**LNPEP (Leucyl-cystinyl aminopeptidase), Bos taurus**

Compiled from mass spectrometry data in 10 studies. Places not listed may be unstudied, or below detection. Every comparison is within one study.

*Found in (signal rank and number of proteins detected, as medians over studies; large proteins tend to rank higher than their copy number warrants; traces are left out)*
- peripheral blood lymphocytes: #210 of 1900 (1 study)
- MDBK cells (Bos taurus with Caprine alphaherpesvirus 1): #970 of 3100 (1 study)
- MDBK cells: #1000 of 3100 (1 study)
- arcuate nucleus: #1200 of 4300 (1 study)
- granulosa cells: #1200 of 4100 (1 study)
- kidney: #1600 of 5200 (1 study)
- testis: #1600 of 4400 (1 study)
- anterior pituitary: #1800 of 3800 (1 study)
- rumen epithelium: #1900 of 3000 (1 study)

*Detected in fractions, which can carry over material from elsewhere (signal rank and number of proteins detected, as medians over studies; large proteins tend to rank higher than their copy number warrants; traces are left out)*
- BL20 cells, extracellular vesicles (Bos taurus with Theileria annulata): #73 of 810 (1 study)
- heart, mitochondria: #1000 of 3500 (1 study)